**VIT_09s0070g00050 (40S ribosomal protein S12) in Vitis vinifera**

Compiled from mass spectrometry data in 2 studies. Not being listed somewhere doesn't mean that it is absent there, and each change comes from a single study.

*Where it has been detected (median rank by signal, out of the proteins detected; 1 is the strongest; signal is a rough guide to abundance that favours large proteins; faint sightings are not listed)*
• berry mesocarp: rank 350 of 1400 (1 study)
• leaf petiole (Vitis vinifera with Grapevine red blotch virus): rank 800 of 4000 (1 study)
• leaf petiole: rank 970 of 3900 (1 study)
• young leaf (Vitis vinifera with Grapevine red blotch virus): rank 880 of 2400 (1 study)
• young leaf: rank 980 of 2400 (1 study)
• leaf: rank 1100 of 2900 (1 study)
• leaf (Vitis vinifera with Grapevine red blotch virus): rank 1800 of 3000 (1 study)

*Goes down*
• berry mesocarp of Niagara Rosada grapevine | veraison vs pre-veraison | 3× (n=3)
• berry mesocarp of Niagara Rosada grapevine | post-veraison vs pre-veraison | 2.3× (n=3)